Staphylococcus aureus SAUSA300_1891 – NETI motif-containing protein [A0A0H2XFU5]

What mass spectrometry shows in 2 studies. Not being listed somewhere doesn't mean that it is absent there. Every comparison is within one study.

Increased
- Staphylococcus aureus JE2 (MRSA) cultures grown on agar | growth in milk vs growth on bovine serum | quantified only in Milk (n=5)

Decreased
- cells of Staphylococcus aureus USA300 LAC grown in TSB | 16 h vs 3 h of growth | 2-fold (n=4)
- Staphylococcus aureus JE2 (MRSA) cultures grown on agar | growth on bovine serum vs growth on BHI | quantified only in BHI (n=5)
- Staphylococcus aureus JE2 (MRSA) cultures grown on agar | growth in milk vs growth on BHI | 5.9-fold (n=5)